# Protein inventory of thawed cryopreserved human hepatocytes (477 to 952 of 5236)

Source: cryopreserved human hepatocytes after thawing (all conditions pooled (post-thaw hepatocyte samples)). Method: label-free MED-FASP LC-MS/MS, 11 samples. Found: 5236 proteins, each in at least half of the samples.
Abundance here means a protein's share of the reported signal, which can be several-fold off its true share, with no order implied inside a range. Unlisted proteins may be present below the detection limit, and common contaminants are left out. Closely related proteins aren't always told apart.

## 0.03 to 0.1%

| gene | accession |
| --- | --- |
| AADAT | Q8N5Z0 |
| ABCB11 | O95342 |
| ABCC2 | Q92887 |
| ABCC6 | O95255 |
| ABHD14B | Q96IU4 |
| ACAD9 | Q9H845 |
| ACSM2A | Q08AH3 |
| ADH1A | P07327 |
| AFG3L2 | Q9Y4W6 |
| AKR1C1 | Q04828 |
| AKR1C4 | P17516 |
| AKR7A3 | O95154 |
| ALDH18A1 | P54886 |
| AMT | P48728 |
| AP2B1 | P63010 |
| APOB | P04114 |
| ATAD3A/ATAD3B | Q9NVI7 |
| BCKDHA | P12694 |
| BPHL | Q86WA6 |
| CCDC47 | Q96A33 |
| CHDH | Q8NE62 |
| CLYBL | Q8N0X4 |
| CNDP2 | Q96KP4 |
| CNP | P09543 |
| COMT | P21964 |
| COPA | P53621 |
| CRYL1 | Q9Y2S2 |
| CSE1L | P55060 |
| CTSB | P07858 |
| CYB5R1 | Q9UHQ9 |
| CYP51A1 | Q16850 |
| DAD1 | P61803 |
| DDB1 | Q16531 |
| DDRGK1 | Q96HY6 |
| DDX17 | Q92841 |
| DHCR7 | Q9UBM7 |
| DHRS1 | Q96LJ7 |
| DLAT | P10515 |
| DPYS | Q14117 |
| DYNC1H1 | Q14204 |
| EIF3A | Q14152 |
| EIF4G1 | Q04637 |
| ENO3 | P13929 |
| EPRS1 | P07814 |
| ERGIC1 | Q969X5 |
| ESYT1 | Q9BSJ8 |
| FGB | P02675 |
| FKBP2 | P26885 |
| GAA | P10253 |
| GALK1 | P51570 |
| GC | P02774 |
| GDI2 | P50395 |
| GLS2 | Q9UI32 |
| GLYCTK | Q8IVS8 |
| GSTM1 | P09488 |
| HACD3 | Q9P035 |
| HDHD5 | Q9BXW7 |
| HINT2 | Q9BX68 |
| HNRNPA0 | Q13151 |
| HNRNPF | P52597 |
| HP1BP3 | Q5SSJ5 |
| HSD17B12 | Q53GQ0 |
| HSD17B2 | P37059 |
| ILF3 | Q12906 |
| ISOC1 | Q96CN7 |
| JUP | P14923 |
| KTN1 | Q86UP2 |
| LACTB | P83111 |
| LMO7 | Q8WWI1 |
| LRRC59 | Q96AG4 |
| MBL2 | P11226 |
| MDH1 | P40925 |
| MIA3 | Q5JRA6 |
| MLYCD | O95822 |
| MMAB | Q96EY8 |
| MTDH | Q86UE4 |
| MYDGF | Q969H8 |
| MYO18A | Q92614 |
| NDUFA13 | Q9P0J0 |
| NDUFA4 | O00483 |
| NDUFA6 | P56556 |
| NDUFA7 | O95182 |
| NDUFS2 | O75306 |
| NDUFS3 | O75489 |
| OPA1 | O60313 |
| PALM3 | A6NDB9 |
| PARK7 | Q99497 |
| PBLD | P30039 |
| PDHA1 | P08559 |
| PGAM5 | Q96HS1 |
| PHYH | O14832 |
| PPIA | P62937 |
| PRDX2 | P32119 |
| PRKAR2A | P13861 |
| PSMA7 | O14818 |
| QPRT | Q15274 |
| RAB14 | P61106 |
| RAB6A | P20340 |
| RDH11 | Q8TC12 |
| RDX | P35241 |
| RETSAT | Q6NUM9 |
| RPL10A | P62906 |
| RPL11 | P62913 |
| RPL23 | P62829 |
| RPL23A | P62750 |
| RPL28 | P46779 |
| RPL29 | P47914 |
| RPL35A | P18077 |
| RPS14 | P62263 |
| RPS19 | P39019 |
| RPS8 | P62241 |
| SEC14L2 | O76054 |
| SEC61B | P60468 |
| SORBS2 | O94875 |
| STBD1 | O95210 |
| STOML2 | Q9UJZ1 |
| SUCLA2 | Q9P2R7 |
| TALDO1 | P37837 |
| TKT | P29401 |
| TOMM70 | O94826 |
| TPM3 | P06753 |
| TPP1 | O14773 |
| TXNDC5 | Q8NBS9 |
| UFL1 | O94874 |
| UQCRB | P14927 |
| VAPA | Q9P0L0 |
| VAPB | O95292 |
| VCL | P18206 |
| VDAC3 | Q9Y277 |
| YBX1 | P67809 |

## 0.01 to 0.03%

| gene name | accession |
| --- | --- |
| A1CF | Q9NQ94 |
| A2M | P01023 |
| AARS1 | P49588 |
| ABCA6 | Q8N139 |
| ABCB8 | Q9NUT2 |
| ABHD10 | Q9NUJ1 |
| ACACB | O00763 |
| ACADL | P28330 |
| ACBD5 | Q5T8D3 |
| ACOT9 | Q9Y305 |
| ACSF2 | Q96CM8 |
| ACSF3 | Q4G176 |
| ACTR2 | P61160 |
| ACTR3 | P61158 |
| ADHFE1 | Q8IWW8 |
| ADK | P55263 |
| AKR7A2 | O43488 |
| ALAD | P13716 |
| AMDHD1 | Q96NU7 |
| ANXA5 | P08758 |
| AP2A1 | O95782 |
| APCS | P02743 |
| APRT | P07741 |
| ARCN1 | P48444 |
| ARF3/ARF1 | P61204 |
| ARPC2 | O15144 |
| ARSL | P51690 |
| ASPDH | A6ND91 |
| ASPH | Q12797 |
| ATL3 | Q6DD88 |
| ATP1B1 | P05026 |
| ATP5F1E/ATP5F1EP2 | P56381 |
| ATP5MK | Q96IX5 |
| ATP5PF | P18859 |
| B2M | P61769 |
| BCKDK | O14874 |
| C11orf54 | Q9H0W9 |
| C1QBP | Q07021 |
| C2orf72 | A6NCS6 |
| C8orf82 | Q6P1X6 |
| CALU | O43852 |
| CAND1 | Q86VP6 |
| CBR4 | Q8N4T8 |
| CBS | P35520 |
| CCT2 | P78371 |
| CCT3 | P49368 |
| CCT4 | P50991 |
| CCT6A | P40227 |
| CCT7 | Q99832 |
| CCT8 | P50990 |
| CERS2 | Q96G23 |
| CFL1 | P23528 |
| CFL2 | Q9Y281 |
| CGN | Q9P2M7 |
| CGNL1 | Q0VF96 |
| CHCHD3 | Q9NX63 |
| CISD1 | Q9NZ45 |
| CISD2 | Q8N5K1 |
| CISD3 | P0C7P0 |
| CLPP | Q16740 |
| CLPTM1 | O96005 |
| CLPX | O76031 |
| CMAS | Q8NFW8 |
| CMPK1 | P30085 |
| COBLL1 | Q53SF7 |
| COPB1 | P53618 |
| COPB2 | P35606 |
| COPG1 | Q9Y678 |
| COQ9 | O75208 |
| COX6B1 | P14854 |
| CPOX | P36551 |
| CTH | P32929 |
| CTSZ | Q9UBR2 |
| CTTN | Q14247 |
| CYC1 | P08574 |
| CYP2B6 | P20813 |
| CYP4F11 | Q9HBI6 |
| CYP4F2 | P78329 |
| DARS1 | P14868 |
| DBI | P07108 |
| DDAH1 | O94760 |
| DDX1 | Q92499 |
| DDX39B | Q13838 |
| DHCR24 | Q15392 |
| DIABLO | Q9NR28 |
| DNAJC11 | Q9NVH1 |
| DNAJC25 | Q9H1X3 |
| EEA1 | Q15075 |
| EEF1B2 | P24534 |
| EFTUD2 | Q15029 |
| EIF4A3 | P38919 |
| ELAVL1 | Q15717 |
| ERLIN1 | O75477 |
| ERP44 | Q9BS26 |
| ESD | P10768 |
| ETHE1 | O95571 |
| EXOC3L4 | Q17RC7 |
| FAHD1 | Q6P587 |
| FAM114A1 | Q8IWE2 |
| FAM120A | Q9NZB2 |
| FAM162A | Q96A26 |
| FBL | P22087 |
| FDPS | P14324 |
| FDX1 | P10109 |
| FMC1/LUC7L2 | Q96HJ9 |
| FMO4 | P31512 |
| GCN1 | Q92616 |
| GFM1 | Q96RP9 |
| GGCX | P38435 |
| GGH | Q92820 |
| GHITM | Q9H3K2 |
| GNAI2 | P04899 |
| GNB2/GNB4 | P62879 |
| GRPEL1 | Q9HAV7 |
| GSR | P00390 |
| GSTZ1 | O43708 |
| GUSB | P08236 |
| H1-10 | Q92522 |
| H3BN98 | H3BN98 |
| HACL1 | Q9UJ83 |
| HAO2 | Q9NYQ3 |
| HDGF | P51858 |
| HDHD3 | Q9BSH5 |
| HEBP1 | Q9NRV9 |
| HEXB | P07686 |
| HGD | Q93099 |
| HINT1 | P49773 |
| HNRNPAB | Q99729 |
| HNRNPR | O43390 |
| HOGA1 | Q86XE5 |
| ILF2 | Q12905 |
| ILVBL | A1L0T0 |
| ITGA1 | P56199 |
| ITGB1 | P05556 |
| KARS1 | Q15046 |
| KHDRBS1 | Q07666 |
| KHSRP | Q92945 |
| KPNB1 | Q14974 |
| LACTB2 | Q53H82 |
| LAMP1 | P11279 |
| LAMP2 | P13473 |
| LETM1 | O95202 |
| LGALS4 | P56470 |
| LPCAT3 | Q6P1A2 |
| LRPAP1 | P30533 |
| MACF1 | Q9UPN3 |
| MAGT1 | Q9H0U3 |
| MANF | P55145 |
| MAP4 | P27816 |
| MATR3 | P43243 |
| MESD | Q14696 |
| MIA2 | Q96PC5 |
| MMAA | Q8IVH4 |
| MPO | P05164 |
| MSN | P26038 |
| MT-ATP6 | P00846 |
| MTHFS | P49914 |
| MYL12B | O14950 |
| MYL6 | P60660 |
| MYLK | Q15746 |
| NAMPT | P43490 |
| NBAS | A2RRP1 |
| NDRG2 | Q9UN36 |
| NDUFA10 | O95299 |
| NDUFA12 | Q9UI09 |
| NDUFA2 | O43678 |
| NDUFA5 | Q16718 |
| NDUFB1 | O75438 |
| NDUFB10 | O96000 |
| NDUFB4 | O95168 |
| NDUFB9 | Q9Y6M9 |
| NDUFC2/NDUFC2-KCTD14 | O95298 |
| NDUFV2 | P19404 |
| NHERF2 | Q15599 |
| NIT2 | Q9NQR4 |
| NNMT | P40261 |
| NOMO2/NOMO3 | Q5JPE7 |
| NOP56 | O00567 |
| NOP58 | Q9Y2X3 |
| NSDHL | Q15738 |
| NUCB1 | Q02818 |
| NUMA1 | Q14980 |
| OCIAD2 | Q56VL3 |
| OGDH | Q02218 |
| ORM1 | P02763 |
| PABPN1/BCL2L2 | Q86U42 |
| PARP1 | P09874 |
| PCBP1 | Q15365 |
| PCBP2 | Q15366 |
| PDHB | P11177 |
| PDLIM5 | Q96HC4 |
| PDZK1/PDZK1P1 | Q5T2W1 |
| PFKL | P17858 |
| PGAM1 | P18669 |
| PGD | P52209 |
| PGRMC2 | O15173 |
| PHKB | Q93100 |
| PITRM1 | Q5JRX3 |
| PKP2 | Q99959 |
| PLS3 | P13797 |
| PMPCA | Q10713 |
| PMPCB | O75439 |
| PNPO | Q9NVS9 |
| PPIF | P30405 |
| PPP2R1A | P30153 |
| PRKAG1 | P54619 |
| PRODH2 | Q9UF12 |
| PRPF8 | Q6P2Q9 |
| PRRC1 | Q96M27 |
| PSAT1 | Q9Y617 |
| PSMA1 | P25786 |
| PSMA3 | P25788 |
| PSMA6 | P60900 |
| PSMB1 | P20618 |
| PSMB4 | P28070 |
| PSMB5 | P28074 |
| PSMC2 | P35998 |
| PSMC4 | P43686 |
| PSMC5 | P62195 |
| PSMD1 | Q99460 |
| PSMD11 | O00231 |
| PSMD12 | O00232 |
| PSMD2 | Q13200 |
| PSMD3 | O43242 |
| QARS1 | P47897 |
| RAB11B/RAB11A | Q15907 |
| RAB1B | Q9H0U4 |
| RAB2A | P61019 |
| RAB5C | P51148 |
| RAB7A | P51149 |
| RAB8A | P61006 |
| RAD23B | P54727 |
| RAN | P62826 |
| RANBP2 | P49792 |
| RAP1A | P62834 |
| RARS1 | P54136 |
| RBM14 | Q96PK6 |
| RCN1 | Q15293 |
| REEP5 | Q00765 |
| RER1 | O15258 |
| RHOA | P61586 |
| RMDN2 | Q96LZ7 |
| RMDN3 | Q96TC7 |
| RPL10 | F8W7C6 |
| RPL12 | P30050 |
| RPL14 | P50914 |
| RPL17 | P18621 |
| RPL18A | Q02543 |
| RPL21 | P46778 |
| RPL22 | P35268 |
| RPL27 | P61353 |
| RPL27A | P46776 |
| RPL31 | P62899 |
| RPL32 | P62910 |
| RPL35 | P42766 |
| RPL36 | Q9Y3U8 |
| RPL9 | P32969 |
| RPLP2 | P05387 |
| RPS11 | P62280 |
| RPS13 | P62277 |
| RPS16 | P62249 |
| RPS17 | P08708 |
| RPS20 | P60866 |
| RPS21 | P63220 |
| RPS23 | P62266 |
| RPS25 | P62851 |
| RPS28 | P62857 |
| RPS5 | P46782 |
| RPS7 | P62081 |
| SACM1L | Q9NTJ5 |
| SAMM50 | Q9Y512 |
| SAR1B | Q9Y6B6 |
| SARS1 | P49591 |
| SCO1 | O75880 |
| SDHD | O14521 |
| SEC22B | O75396 |
| SEC23A | Q15436 |
| SEC31A | O94979 |
| SEC61G | P60059 |
| SEC63 | Q9UGP8 |
| SERBP1 | Q8NC51 |
| SERPINA3 | P01011 |
| SERPINC1 | P01008 |
| SERPING1 | P05155 |
| SF3A1 | Q15459 |
| SF3B1 | O75533 |
| SF3B2 | Q13435 |
| SF3B3 | Q15393 |
| SFN | P31947 |
| SFXN5 | Q8TD22 |
| SGPL1 | O95470 |
| SLC22A1 | O15245 |
| SLC25A18 | Q9H1K4 |
| SLC25A22 | Q9H936 |
| SLC25A4 | P12235 |
| SLC38A3 | Q99624 |
| SLCO1B3 | Q9NPD5 |
| SNRNP200 | O75643 |
| SNRNP70 | P08621 |
| SNTB1 | Q13884 |
| SPCS3 | P61009 |
| SPR | P35270 |
| SRPRB | Q9Y5M8 |
| SRRM2 | Q9UQ35 |
| SRSF1 | Q07955 |
| SRSF7 | Q16629 |
| SSBP1 | Q04837 |
| SSR1 | P43307 |
| SSR4 | P51571 |
| STEAP3 | Q658P3 |
| STIM1 | Q13586 |
| STT3B | Q8TCJ2 |
| SURF4 | O15260 |
| TARS2 | Q9BW92 |
| TCP1 | P17987 |
| THEM6 | Q8WUY1 |
| THNSL1 | Q8IYQ7 |
| THRAP3 | Q9Y2W1 |
| TIMM13 | Q9Y5L4 |
| TIMM44 | O43615 |
| TJP2 | Q9UDY2 |
| TMED5 | Q9Y3A6 |
| TMPO | P42167 |
| TOP1 | P11387 |
| TPM1 | P09493 |
| TPR | P12270 |
| TRIM28 | Q13263 |
| TSPO | P30536 |
| TUBB4B/TUBB4A | P68371 |
| TXN | P10599 |
| TXNRD2 | Q9NNW7 |
| TYMP | P19971 |
| UBA1 | P22314 |
| UGT1A1 | P22309 |
| UGT1A9/UGT1A8/UGT1A10/… | O60656 |
| UGT2B17 | O75795 |
| UPB1 | Q9UBR1 |
| USO1 | O60763 |
| USP5 | P45974 |
| VARS1 | P26640 |
| VTN | P04004 |
| VWA8 | A3KMH1 |
| WDR1 | O75083 |
| XDH | P47989 |
| YWHAB | P31946 |
| YWHAG | P61981 |